**Rmet_1705 – DUF5666 domain-containing protein, Cupriavidus metallidurans**

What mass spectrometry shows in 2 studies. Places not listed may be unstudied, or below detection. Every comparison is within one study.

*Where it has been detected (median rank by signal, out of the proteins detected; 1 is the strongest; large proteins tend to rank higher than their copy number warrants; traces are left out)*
- cultured cells; rank 480 of 1900 (2 studies, 85 to 870)

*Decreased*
- copper ions (3 days) vs untreated — Cupriavidus metallidurans CH34 cells in mineral water — 2.5× (n=3)
- copper ions (4 days) vs untreated — Cupriavidus metallidurans CH34 cells in mineral water — 2.6× (n=3)